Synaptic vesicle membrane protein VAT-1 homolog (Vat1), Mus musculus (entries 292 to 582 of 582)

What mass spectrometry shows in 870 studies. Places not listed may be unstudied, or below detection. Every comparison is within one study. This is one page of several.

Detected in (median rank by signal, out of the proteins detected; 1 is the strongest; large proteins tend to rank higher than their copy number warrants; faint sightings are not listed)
* dentate gyrus granule cell layer [no. 1300 of 3700 (1 study)]
* osteoclasts [no. 1300 of 3400 (1 study)]
* dorsal root ganglion macrophages [no. 950 of 1900 (1 study)]
* ileum (Mus musculus with Schistosoma mansoni) [no. 740 of 1100 (1 study)]
* diaphragm [no. 1800 of 6100 (1 study)]
* cerebral microvessels [no. 1200 of 2300 (1 study)]
* inhibitory forebrain neurons [no. 1500 of 3800 (1 study)]
* activated B cells [no. 2200 of 7800 (2 studies, 1100 to 3300)]
* natural killer cells [no. 1800 of 4600 (2 studies, 1400 to 2100)]
* Pfa1 embryonic fibroblasts [no. 1100 of 1900 (1 study)]
* neural stem cells [no. 1700 of 4000 (3 studies, 470 to 2300)]
* muscle satellite cells [no. 1400 of 2700 (1 study)]
* hippocampal CA pyramidal cell layer [no. 1600 of 3800 (1 study)]
* heart left ventricle [no. 1700 of 4200 (5 studies, 1000 to 2000)]
* T cells [no. 2200 of 6800 (2 studies, 1600 to 2800)]
* retinal progenitor cells [no. 1900 of 4700 (1 study)]
* heart infarct border zone [no. 1500 of 2900 (1 study)]
* γδT17 cells [no. 2200 of 6100 (1 study)]
* head [no. 2100 of 5800 (1 study)]
* cardiomyocytes [no. 1800 of 3900 (2 studies, 1100 to 2500)]
* preCFU-E bone marrow progenitors [no. 1900 of 4400 (1 study)]
* bone marrow inflammatory monocytes [no. 2300 of 6700 (1 study)]
* MutuDC cells [no. 2300 of 6400 (1 study)]
* CD8+ T cells [no. 2300 of 6700 (11 studies, middle half 2100 to 3000)]
* urine [no. 1300 of 2000 (1 study)]
* motor cortex [no. 1300 of 2100 (1 study)]
* cytotoxic T cells [no. 2400 of 6600 (5 studies, 1900 to 3100)]
* cerebrospinal fluid [no. 1300 of 1900 (3 studies, 720 to 1400)]
* triceps brachii muscle [no. 1400 of 2000 (1 study)]
* spleen T cells [no. 1800 of 3300 (1 study)]
* activated splenocytes [no. 2300 of 5000 (1 study)]
* bone marrow monocytes [no. 2100 of 4100 (1 study)]
* J774A.1 cells [no. 2500 of 5900 (1 study)]
* CD4+ T cells [no. 2700 of 7100 (7 studies, 2100 to 4500)]
* tail tendon [no. 1600 of 2300 (1 study)]
* kidney tubules [no. 2800 of 6100 (2 studies, 2400 to 3100)]
* posterior presomitic mesoderm [no. 3100 of 7400 (1 study)]
* anterior presomitic mesoderm [no. 3100 of 7500 (1 study)]
* somites [no. 3100 of 7500 (1 study)]
* T-cell blasts [no. 2400 of 4100 (1 study)]
* mammary xenograft tumor (Homo sapiens with Mus musculus) [no. 3400 of 8100 (1 study)]
* spleen B cells [no. 2900 of 5900 (2 studies, 2600 to 3300)]
* MH22a cells [no. 3100 of 6300 (1 study)]
* spinal cord stem cell cultures [no. 2800 of 4900 (1 study)]
* hippocampal graft (Homo sapiens with Mus musculus) [no. 3700 of 7600 (1 study)]
* forebrain excitatory neurons [no. 2900 of 4700 (1 study)]
* midbrain [no. 3100 of 5100 (1 study)]
* lymph node T cells [no. 4700 of 7000 (1 study)]

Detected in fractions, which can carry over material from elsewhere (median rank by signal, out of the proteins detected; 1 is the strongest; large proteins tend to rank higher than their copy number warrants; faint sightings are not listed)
* hepatic stellate cells, membranes [no. 44 of 3900 (1 study)]
* small intestinal epithelial cells, membranes [no. 66 of 6400 (1 study)]
* mesothelial cells, membranes [no. 76 of 6000 (1 study)]
* GT1-7 cells, mitochondria [no. 77 of 3400 (1 study)]
* GT1-7 cells, light organelle pellet [no. 86 of 3500 (1 study)]
* C2C12 cells, cytoplasm [no. 120 of 6900 (1 study)]
* gonadal white adipocytes, culture medium [no. 130 of 6900 (1 study)]
* cancer-associated fibroblasts, culture medium [no. 110 of 3400 (1 study)]
* embryonic fibroblasts, membranes [no. 130 of 3700 (1 study)]
* sciatic nerve, myelin [no. 67 of 1000 (1 study)]
* small intestinal epithelial cells, cytosol [no. 160 of 4900 (1 study)]
* hepatic stellate cells, cytosol [no. 130 of 3100 (1 study)]
* brain microvessels, microvascular fragments [no. 230 of 9100 (1 study)]
* cortical neuron neurites, neurites [no. 190 of 4500 (1 study)]
* 9091 pancreatic cancer cells, culture medium [no. 160 of 2700 (1 study)]
* Tm1 cells, culture medium [no. 100 of 940 (1 study)]
* brain endothelial cells, extracellular vesicles [no. 240 of 4900 (1 study)]
* brain and spinal cord, myelin [no. 230 of 4400 (1 study)]
* fibroblasts, culture medium [no. 160 of 1900 (2 studies, 44 to 280)]
* dermal microvascular endothelial cells, extracellular vesicles [no. 220 of 3300 (1 study)]
* E0771 LM2 cells, plasma membrane [no. 220 of 3300 (1 study)]
* TKE2 cells, extracellular vesicles [no. 130 of 1200 (1 study)]
* lung, integral membranes [no. 190 of 2200 (1 study)]
* MH-S cells, extracellular vesicles [no. 270 of 4300 (1 study)]
* Melan-a cells, culture medium [no. 130 of 850 (1 study)]
* tail tendon, soluble fraction [no. 230 of 2600 (1 study)]
* HCA1 hepatocellular carcinoma cells, extracellular vesicles [no. 110 of 560 (1 study)]
* mouse embryonic fibroblasts, extracellular vesicles [no. 93 of 380 (1 study)]
* retina, membranes [no. 310 of 4200 (1 study)]
* bone marrow neutrophils, neutrophil extracellular traps [no. 340 of 4600 (1 study)]
* primary myoblasts, cytoplasm [no. 310 of 3800 (1 study)]
* 4T1 cells, extracellular vesicles [no. 170 of 1100 (1 study)]
* bone marrow-derived macrophages, phagosomes [no. 240 of 2100 (1 study)]
* urinary bladder, integral membranes [no. 220 of 1800 (1 study)]
* MC38 cells, culture medium [no. 230 of 1800 (1 study)]
* 4T1 cells, small extracellular vesicles [no. 310 of 3300 (2 studies, 130 to 490)]
* bone marrow neutrophils, neutrophil extracellular traps (Mus musculus with SFTS virus) [no. 360 of 4200 (1 study)]
* bone marrow-derived dendritic cells, phagosomes [no. 260 of 2300 (1 study)]
* brain endothelial cells, culture medium [no. 250 of 2000 (1 study)]
* iKras PDAC cells, OOPS organic phase [no. 290 of 2600 (1 study)]
* mesothelial cells, cytosol [no. 380 of 4200 (1 study)]
* intestinal organoids, mitochondria [no. 310 of 2700 (1 study)]
* blood serum, depleted of abundant proteins [no. 250 of 1700 (2 studies, 110 to 380)]
* cortical neuron soma, soma [no. 460 of 5800 (1 study)]
* bone marrow, membranes [no. 570 of 8500 (1 study)]
* J774 macrophages, light membranes [no. 350 of 3100 (1 study)]
* RAW264.7 cells, culture medium [no. 170 of 680 (1 study)]
* dermal fibroblasts, culture medium [no. 220 of 1200 (2 studies, 130 to 320)]
* 4T1 cells, big extracellular vesicles [no. 170 of 620 (1 study)]
* bone marrow-derived macrophages, culture medium [no. 240 of 1200 (1 study)]
* bone marrow, cytoplasm [no. 600 of 7300 (1 study)]
* B16-F10 cells, extracellular vesicles [no. 280 of 1400 (2 studies)]
* brain, myelin [no. 240 of 1000 (1 study)]
* lung, insoluble fraction [no. 340 of 2000 (1 study)]
* astrocytes, culture medium [no. 450 of 3400 (1 study)]
* brain, synaptoneurosomes [no. 510 of 4300 (1 study)]
* lung, soluble fraction [no. 360 of 1900 (1 study)]
* B16-F1R2 cells, extracellular vesicles [no. 350 of 1500 (1 study)]
* embryonic fibroblasts, cytoplasm [no. 400 of 2000 (1 study)]
* reprogrammed hepatocytes, culture medium [no. 370 of 1700 (1 study)]
* testis, 80S ribosomes [no. 340 of 1400 (1 study)]
* hippocampus, FACS-sorted mossy fiber synaptosomes [no. 460 of 2400 (1 study)]
* B16-F1 cells, extracellular vesicles [no. 360 of 1500 (1 study)]
* cerebellar neurons, axons [no. 320 of 1100 (1 study)]
* dental epithelium, nucleus [no. 430 of 2000 (1 study)]
* inferior colliculus, synaptosome-enriched P2 fraction [no. 670 of 4700 (1 study)]
* tail tendon, high salt/SDS extract [no. 330 of 1100 (1 study)]
* striatum synaptosomes, synaptosomes [no. 510 of 2500 (1 study)]
* brain, membranes [no. 630 of 3900 (3 studies, 380 to 650)]
* cortical neurons, axons [no. 340 of 1100 (1 study)]
* striatum, synaptosomes [no. 900 of 7800 (1 study)]
* hippocampus, cytosol [no. 910 of 7800 (1 study)]
* cerebral cortex, synaptoneurosomes [no. 990 of 8600 (1 study)]
* pancreatic cancer cells, culture medium [no. 570 of 2800 (1 study)]
* brown adipose tissue, mitochondria [no. 710 of 4300 (1 study)]
* embryonic stem cells, nucleus [no. 710 of 4200 (1 study)]
* synaptosomes [no. 530 of 2300 (2 studies, 420 to 630)]
* intestine, integral membranes [no. 490 of 1900 (1 study)]
* frontal cortex, synaptosomes [no. 640 of 3000 (1 study)]
* RAW264.7 cells, phagosomes [no. 640 of 2800 (1 study)]
* cortical neurons, membranes [no. 530 of 1900 (1 study)]
* cerebral cortex, synaptosomes [no. 1000 of 6400 (2 studies, 920 to 1100)]
* spinal cord, insoluble fraction [no. 790 of 3800 (1 study)]
* spleen, integral membranes [no. 600 of 2200 (1 study)]
* kidney, extracted fraction [no. 620 of 2300 (1 study)]
* skeletal muscle, soluble fraction [no. 720 of 3100 (1 study)]
* lung, extracellular vesicles [no. 670 of 2600 (1 study)]
* heart, membranes [no. 840 of 3800 (2 studies, 780 to 890)]
* brain, synaptic vesicles [no. 770 of 3100 (1 study)]
* stem cells, chromatin [no. 910 of 4300 (1 study)]
* lung, nuclear extract [no. 1200 of 7400 (1 study)]
* brain, mitochondria [no. 680 of 2400 (1 study)]
* cerebral cortex, cytosol [no. 1300 of 8200 (1 study)]
* C2C12 cells, nucleus [no. 1100 of 5800 (1 study)]
* liver, cytoplasm [no. 1200 of 6600 (1 study)]
* hippocampus, synaptosomes [no. 1100 of 5000 (3 studies, 360 to 1100)]
* hippocampus, P2 membrane fraction [no. 850 of 2900 (1 study)]
* embryonic stem cells, cytosol [no. 920 of 3300 (1 study)]
* gastrocnemius muscle, soluble fraction [no. 1100 of 4300 (1 study)]

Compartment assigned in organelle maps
* cytosol [RAW264.7 cells]
* actin-binding proteins [cortical neurons]

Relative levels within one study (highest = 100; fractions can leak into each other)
* right atrium 100, left atrium 93, left ventricle 49, right ventricle 41
* glomerular endothelial cells 100, mesangial cells 44, podocytes 42
* brain 100, kidney 56, liver 43
* lung 100, spleen 10, thymus 8, kidney 6
* late 2-cell embryo 100, 4-cell embryo 99, late 1-cell embryo 92, MII oocytes 83, down to blastocyst 16
* tendon 100, muscle-tendon junction 36, skeletal muscle 21
* cultured microglia 100, BV-2 cells 100, microglia 3
* brain 100, kidney 68, liver 51
* lung 100, bone marrow 40, spleen 37, stomach 36, down to skeletal muscle 7
* sciatic nerve 100, paw skin 41, dorsal root ganglion 32, dorsal spinal cord 27
* fractions of neural stem cells: cytosol 100, whole 90, nucleus 39
* striatum 100, septum 86, tectum 85, olfactory bulb 48, down to hippocampus 35

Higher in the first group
* Lactobacillus reuteri lysate vs untreated, day 8 of differentiation, in 3T3-L1 adipocytes differentiated in culture: 2× (n=4)
* high-fat diet vs normal chow diet, in aorta arch of adult male Ldlr-/- mice: 2.3× (n=5)
* high-fat diet vs regular chow diet, 3 months, in aorta of Ldlr-deficient mice: 1.7× (n=4)
* high-fat diet vs regular chow diet, 6 months, in aorta of Ldlr-deficient mice: 2.4× (n=4)
* anti-IgM (40 h) vs naive, in B cells purified from lymph nodes of adult C57BL/6 mice: 2.5× (n=3)
* anti-IgM + anti-CD40 + IL-4 (40 h) vs naive, in B cells purified from lymph nodes of adult C57BL/6 mice: 2.4× (n=3)
* anti-IgM + IL-4 (40 h) vs naive, in B cells purified from lymph nodes of adult C57BL/6 mice: 3.3× (n=3)
* quizartinib (24 h) vs untreated, in mouse Ba/F3 cells expressing FLT3-ITD with the insertion in the juxtamembrane domain: 1.5× (n=4)
* Compound 27 Elovl1 inhibitor (7 days) vs vehicle, in membrane fraction of bone marrow cells from INR leukemic mice co-cultured with bone marrow endothelial cells: 2.4× (n=3)
* sorafenib vs DMSO, in C2C12 mouse myotubes: 1.5× (n=3)
* unstable plaque vs healthy plaque-free artery, in carotid artery and aortic vessel segments of ApoE-/- C57BL/6J mice on a high-fat diet after tandem stenosis surgery: 3.2× (n=8)
* Dot1l knockout vs wild type, in mouse CD8 T cells activated and expanded in culture for 8 days: 1.9× (n=4)
* SGC-0946 vs DMSO, in mouse CD8 T cells activated and expanded in culture for 8 days: 2× (n=4)
* C. rodentium-attached vs non-attached cells, wild-type infection at 6 dpi, in EpCAM+ colonic epithelial cells sorted from distal colon of C57BL/6 mice: 1.7× (n=3)
* C. rodentium-attached vs non-attached cells, CRM12 infection at 6 dpi, in EpCAM+ colonic epithelial cells sorted from distal colon of C57BL/6 mice: 1.7× (n=3)
* 8 weeks high-fat diet vs 8 weeks regular chow, in epididymal visceral white adipose tissue of mice: 3.1× (n=5)
* 4 weeks high-fat diet then 4 weeks chow vs 8 weeks regular chow, in epididymal visceral white adipose tissue of mice: 2.9× (n=5)
* Elp3 knockout vs control, both DMSO, in mouse EPP2 pancreatic cancer cells with doxycycline-induced Cas9: 1.7× (n=5)
* Ctu1 knockout vs control, both with 50 nM rapamycin, in mouse EPP2 pancreatic cancer cells with doxycycline-induced Cas9: 2.5× (n=5)
* Elp3 knockout vs control, both with 50 nM rapamycin, in mouse EPP2 pancreatic cancer cells with doxycycline-induced Cas9: 2.7× (n=5)
* 50 nM rapamycin (40 h) vs DMSO in Ctu1 knockout cells, in mouse EPP2 pancreatic cancer cells with doxycycline-induced Cas9: 2.6× (n=5)
* 50 nM rapamycin (40 h) vs DMSO in Elp3 knockout cells, in mouse EPP2 pancreatic cancer cells with doxycycline-induced Cas9: 2.2× (n=5)
* COX10 knockout vs wild type, in gastrocnemius muscle of adult male mice: 1.6× (n=3)
* medium from Atg7 knockout adipocytes vs medium from wild type adipocytes, both on high-fat diet, in medium conditioned for 24 h by gonadal white adipose tissue adipocytes from high-fat-diet-fed mice: 2.6× (n=4)
* Bud23 knockout (Mck-Cre) vs Cre-negative littermate control, in hearts of 26-day-old Bud23 fl/fl mice: 2× (n=3)
* heterozygous Chchd10 mutant knock-in vs wild type, in heart tissue of mice: 1.4× (n=4)
* cardiac-specific Cox10 knockout vs wild type, in heart of young mice: 1.8× (n=5)
* AAV wild-type Rbm20 vs PBS, in wild-type mice, in hearts of mice: 1.4× (n=4)
* differentiated enterocyte-like state (Wnt inhibition with IWP-2) vs crypt-like state (Wnt stimulation with CHIR99021), in mini-gut organoids grown from mouse Lgr5+ intestinal stem cells in Matrigel: 2.2× (n=3)
* differentiated (Wnt inhibition, IWP-2) vs crypt-like (Wnt stimulation, CHIR99021), in mini-gut organoids grown in Matrigel from mouse Lgr5+ intestinal stem cells: 2.2× (n=3)
* unilateral ureteral obstruction vs sham operation, in kidney of adult mice: 2.9× (n=5)
* liver-specific Uox knockout vs control, in kidney of mice with hepatocyte-specific Uox deletion and control mice: 1.6× (n=6)
* AML1-ETO-driven vs MLL-AF9-driven leukemia, in leukemia stem cell-enriched GFP+Kit+ bone marrow cells from mice transplanted with LSK cells transduced with an oncogene: 2.7× (n=4)
* DEN-induced tumor vs nontumor tissue of DEN-treated mice, in mitochondria isolated from liver of adult C3H/HeJ mice: 2.1× (n=9)
* CCl4 vs olive oil control, in liver of male C57BL/6 mice: 1.5× (n=3)
* MYC-driven hepatocellular carcinoma (MYC on) vs normal liver (MYC off), in liver of LAP-tTA/tetO-MYC mice: 7.4× (n=9)
* hepatocyte Tsc1 knockout with RagA GTP vs wild type, in livers of adult female mice after 24 h fasting: 1.6× (n=4)
* high-fat diet vs regular chow diet, 3 months, in liver of Ldlr-deficient mice: 2.4× (n=6)
* high-fat diet vs regular chow diet, 6 months, in liver of Ldlr-deficient mice: 2.9× (n=6)
* liver-specific Lonp1 knockout vs wild type, in liver of mice: 1.9× (n=3)
* old (19-21 months) vs young adult (3-4 months), in liver of mice: 1.8× (n=5)
* hepatocyte-specific Atg7 knockout vs control, in cytoplasmic fraction of livers from 3-month-old C57BL/6 mice: 4.8×
* hepatocyte Atg7 knockout with p62 S351A vs control, in cytoplasmic fraction of livers from 3-month-old C57BL/6 mice: 2.8×
* fast food-mimicking diet vs low-fat diet, both at 22 °C for 16 weeks, in liver of adult male mice: 1.5× (n=6)
* fast food-mimicking diet vs low-fat diet, both at 22 °C for 24 weeks, in liver of adult male mice: 2.4× (n=6)
* 450 mOsm/l medium vs 350 mOsm/l control, both at 37 °C, in quiescent primary lung fibroblasts from mice, grown to confluence in culture: 1.4× (n=2)
* alectinib vs DMSO, in mouse lung tumor-derived cells expressing Eml4-Alk variant 1: 2.1× (n=4)
* lorlatinib vs DMSO, in mouse lung tumor-derived cells expressing Eml4-Alk variant 1: 1.9× (n=4)
* day 21 vs day 7 of osteogenic differentiation, in matrix vesicles isolated from extracellular matrix of MC3T3-E1 mouse osteoblast cultures: 2.3× (n=3)
* osmotic stress (sucrose 450 mosm/L, 24 h) vs control medium, both mock transfected, in mouse embryonic fibroblast (MEF) cells: 1.8× (n=5)
* osmotic stress (sucrose 450 mosm/L, 24 h) vs control medium, both Bpgm knockdown, in mouse embryonic fibroblast (MEF) cells: 1.7× (n=5)
* APP NL-G-F knock-in vs wild type, 6 months old, in CD11b-positive microglia isolated from cerebrum of mice: 2× (n=3)
* APP NL-G-F knock-in vs wild type, 12 months old, in CD11b-positive microglia isolated from cerebrum of mice: 4× (n=3)
* Cln3Δex7/8 homozygous vs control, at 12 months of age, in acutely isolated (CD11b MACS) microglia from mice: 1.8× (n=4)
* Mfn2 knockout vs control, at 8 weeks, in YFP-high sorted Purkinje neurons of mice: 2.3× (n=3)
* IFN-γ activation vs resting, in phagosomes isolated from RAW264.7 mouse macrophages: 4.9× (n=3)
* rd10 retinal degeneration vs wild type, in retinas of young adult C57BL/6J mice raised in the dark until P28 then in cyclic light: 1.7× (n=6)
* Pkp2 conditional knockout vs control, in right ventricle of mice: 1.4× (n=5)
* R6/2 vs non-carrier, both with astrocyte-targeted ZFP, in striatum of mice: 1.8× (n=3)
* human aromatase overexpression (AROM+) vs wild type, in testis of 11-month-old male mice: 3.9× (n=3)
* NHWD870 (4 mg/kg, 3 weeks) vs untreated, in testis of six-week-old male C57 mice: 1.6× (n=3)
* HDAC1 knockout vs wild type, under classical Th2 polarisation, in in vitro polarised CD4+ T cells from spleen and lymph nodes of mice: 2.6× (n=4)
* HDAC1 knockout vs wild type, under pathogenic Th2 polarisation, in in vitro polarised CD4+ T cells from spleen and lymph nodes of mice: 2.7× (n=3)

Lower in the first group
* low-quality vs standard-quality feeder layer, medium at 6 h, in conditioned medium of lethally irradiated mouse 3T3-J2 fibroblast feeder cells: 3.3× (n=3)
* low-quality vs standard-quality feeder layer, medium at 16 h, in conditioned medium of lethally irradiated mouse 3T3-J2 fibroblast feeder cells: 1.5× (n=3)
* trametinib plus nintedanib (3 days) vs untreated, in secreted proteins in concentrated culture supernatant of mouse 9091 pancreatic cancer cells: 1.7× (n=3)
* LPS + IL-4 stimulation vs naive, in primary B cells from mouse lymph nodes, activated in culture: 2.3× (n=3)
* LPS and IL-4 (24 h) vs naive, in CD19+ B cells sorted from lymph nodes of adult C57BL/6 mice: 2× (n=3)
* TLR9 ligand added vs none, in wild-type B cells stimulated with anti-IgM and anti-CD40, in splenic CD23+ B cells from mice, purified and stimulated in vitro: 2.1× (n=4)
* TLR9 ligand added vs none, in Rock1 knockout B cells stimulated with anti-IgM and anti-CD40, in splenic CD23+ B cells from mice, purified and stimulated in vitro: 2.5× (n=4)
* blastocyst vs full-grown oocyte, in blastocysts from C57BL/6J female x PWK/PhJ male mice, cultured in vitro from 8-cell embryos vs full-grown oocytes of C57BL/6J female mice: 9.2× (n=2)
* FOXO inhibitor vs none, both under mTOR inhibitor for 2 days, in single pre-implantation mouse embryos: 1.9× (n=5)
* GATA-2 -77 enhancer mutant vs wild type, in FACS-sorted blood progenitor cells from mice: 1.9× (n=3)
* Fa2h knockout vs wild type, at 13 months of age, in myelin purified from brains of mice: 1.3× (n=3)
* 4 weeks vs 1 week of age, in brain of C57BL/6J mice: 1.7× (n=9)
* neonatal vs normal-hearing adult, in cochleae of male BALB/c mice vs cochleae of adult male BALB/c mice: 4.7× (n=3)
* wild-type C. rodentium-attached cells (6 dpi) vs uninfected, in EpCAM+ colonic epithelial cells sorted from distal colon of C57BL/6 mice: 1.5× (n=3)
* CRM12 C. rodentium-attached cells (6 dpi) vs uninfected, in EpCAM+ colonic epithelial cells sorted from distal colon of C57BL/6 mice: 1.3× (n=3)
* CYLD-deficient vs wild-type, day 4 of reprogramming, in mouse embryonic fibroblasts and early iPSC colonies during reprogramming with Yamanaka factors: 1.8× (n=3)
* Dmxl1 and Dmxl2 double knockout vs control sgRNA, in conditioned Opti-MEM medium (secretome) of doxycycline-induced Cas9 mouse embryonic fibroblasts: 1.7× (n=5)
* 48 h of epiblast-like cell induction vs untreated, in mouse embryonic stem cells (E14TG2a) differentiated towards epiblast-like cells: 2× (n=4)
* 72 h of epiblast-like cell induction vs untreated, in mouse embryonic stem cells (E14TG2a) differentiated towards epiblast-like cells: 2.1× (n=4)
* serum/LIF steady state vs 2iL ground state, in mouse E14Tg2a embryonic stem cells: 1.9× (n=3)
* 2iL to serum/LIF for 7 days vs 2iL, in mouse E14Tg2a embryonic stem cells: 1.8× (n=3)
* epiblast-like cells (48 h differentiation) vs naive embryonic stem cells, both wild type, in epiblast-like cells differentiated for 48 h from mouse J1 embryonic stem cells vs naive mouse J1 embryonic stem cells cultured in 2i/LIF: 2.7× (n=3)
* 48 h vs 0 h, in mouse embryonic stem cell-derived gastruloids: 1.7× (n=3)
* 72 h vs 0 h, in mouse embryonic stem cell-derived gastruloids: 1.6× (n=3)
* 96 h vs 0 h, in mouse embryonic stem cell-derived gastruloids: 1.5× (n=3)
* 120 h vs 0 h, in mouse embryonic stem cell-derived gastruloids: 1.6× (n=3)
* LPS (6 h) vs untreated, in immortalized mouse macrophages (wild type): 2.4× (n=3)
* LPS (24 h) vs untreated, in immortalized mouse macrophages (wild type): 2.4× (n=3)
* LPS (6 h) vs untreated, in MARCKS knockout cells, in immortalized mouse macrophages with CRISPR MARCKS knockout: 2.5× (n=3)
* LPS (24 h) vs untreated, in MARCKS knockout cells, in immortalized mouse macrophages with CRISPR MARCKS knockout: 2.8× (n=3)
* high-fat diet vs normal chow diet, in liver of adult male C57BL/6J mice: 1.6× (n=2)
* p62 S351A knock-in vs p62 wild type, both with hepatocyte Atg7 knockout, in cytoplasmic fraction of livers from 3-month-old C57BL/6 mice: 1.8×
* p62 T352A knock-in vs p62 wild type, both with hepatocyte Atg7 knockout, in cytoplasmic fraction of livers from 3-month-old C57BL/6 mice: 3.2×
* monocytic MDSC vs TAM, in purified monocytic myeloid-derived suppressor cells differentiated ex vivo from bone marrow of C57BL/6 mice vs ex vivo differentiated bone marrow-derived myeloid cells of C57BL/6 mice cultured in B16F0-MCSF conditioned medium: 3.8× (n=3)
* pathogenic Th2 (TSLP + anti-GITR) vs classical Th2 polarisation, in HDAC1 knockout cells, in in vitro polarised CD4+ T cells from spleen and lymph nodes of mice: 1.4× (n=4)

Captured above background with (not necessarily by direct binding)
* TurboID-expressing cells vs untransduced cells, both with biotin and PBS, in streptavidin pull-downs of biotinylated proteins from BV-2 mouse microglia expressing TurboID alone vs streptavidin pull-downs of biotinylated proteins from untransduced BV-2 mouse microglia: 3.4× (n=3)
* 10 µM sterculic acid vs vehicle, no LPS, in streptavidin pull-downs of biotin-tetrazine clicked proteins from mouse DC2.4 dendritic cells: 2.2× (n=3)
* 10 µM sterculic acid vs vehicle, both after 100 ng/mL LPS for 24 h, in streptavidin pull-downs of biotin-tetrazine clicked proteins from mouse DC2.4 dendritic cells: 2.2× (n=3)
* ATG7(1) pull-down vs empty vector pull-down, in anti-FLAG pull-downs from Atg7 knockout mouse embryonic fibroblasts: 2.3× (n=3)
* EU-labelled vs no-EU control, 0 h of NANOG degradation, in EU-RNA click-chemistry pull-downs from mouse embryonic stem cells: quantified only in EU 0 h (n=3)
* APEX2-CCNF biotinylation with biotin-phenol vs without biotin-phenol, in streptavidin pull-downs from mouse N2a cells stably expressing myc-APEX2-CCNF: quantified only in with biotin-phenol (n=3)

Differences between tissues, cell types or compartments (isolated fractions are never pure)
* MoVes vs small EVs, in extracellular vesicles from mouse 4T1 breast cancer cells: 2.1× higher (n=3)
* brain capillary fraction vs whole brain lysate, in Mus musculus: 3.8× lower (n=4)
* isolated brain endothelial cells vs full brain tissue, in Mus musculus: 4.6× higher (n=4)
* GFP-positive interneurons vs GFP-negative cells, both from sham mice, in Mus musculus: 1.9× lower (n=6)
* cTECs vs mTECs, in Mus musculus: 2× higher (n=3)
* kidney vs brain, in Mus musculus: 1.8× lower (n=2)
* kidney vs brain, in Mus musculus: 1.5× lower (n=2)
* left atrium vs left ventricle, in heart tissue of mice: 1.9× higher (n=3)
* Lgr5-high cells vs Lgr5-low cells, in Mus musculus: 1.8× lower (n=12)
* liver vs brain, in Mus musculus: 2.3× lower (n=2)
* liver vs brain, in Mus musculus: 2× lower (n=2)
* lung vs kidney, in Mus musculus: 11× higher (n=3)
* lung vs liver, in Mus musculus membranes: 17× higher (n=3)
* lung vs liver, ZT7, in Mus musculus nuclear extract: 12× higher (n=3)
* lung vs liver, ZT10, in Mus musculus nuclear extract: 6.4× higher (n=3)
* mesangial cells vs endothelial cells, in Mus musculus: 2× lower (n=5)
* nucleus vs whole cell input, in mouse neural stem cells: 2.3× lower (n=4)
* nucleus vs cytosol, in mouse neural stem cells: 2.6× lower (n=4)
* sorted mast cells vs total peritoneal exudate cells, in Mus musculus: 14× higher (n=6)
* podocytes vs endothelial cells, in Mus musculus: 2.4× lower (n=5)
* preCFU-E vs preMegE, both wild type, in Mus musculus: 3.5× lower (n=3)
* right atrium vs right ventricle, in heart tissue of mice: 2.4× higher (n=3)
* exosomes vs parental cell lysate, in Mus musculus T-cell blasts: 7.6× higher (n=3)
* tendon vs central muscle, in soleus muscle of mice, dissected into parts: 4.1× higher (n=4)
* tendon vs muscle-tendon junction, in soleus muscle of mice, dissected into parts: 2.5× higher (n=4)

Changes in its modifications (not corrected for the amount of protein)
* Y72 phosphotyrosine (Q62465): Fgfr2 lacking exon 18 vs full-length Fgfr2, in mouse NMuMG mammary epithelial cells stably expressing the indicated construct: 3.8× higher (n=3)